## Caenorhabditis elegans CELE_ZK287.7, RNA_ligase domain-containing protein

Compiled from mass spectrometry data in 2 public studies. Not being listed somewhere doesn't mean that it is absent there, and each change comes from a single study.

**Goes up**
ncl-1 RNAi vs control RNAi at adult day 2, in whole adult Caenorhabditis elegans worms fed E. coli HT115: 1.7-fold (n=5)
ncl-1 RNAi vs control RNAi at adult day 6, in whole adult Caenorhabditis elegans worms fed E. coli HT115: 1.6-fold (n=5)
ncl-1 RNAi vs control RNAi at adult day 12, in whole adult Caenorhabditis elegans worms fed E. coli HT115: 1.6-fold (n=5)
cisplatin (300 ug/ml, 6 h) vs untreated, in 1-day-old adult Caenorhabditis elegans wild-type worms: 1.5-fold (n=4)
cisplatin (300 ug/ml, 6 h) vs untreated, in sek-1 mutants, in 1-day-old adult Caenorhabditis elegans sek-1 mutant worms: 1.5-fold (n=4)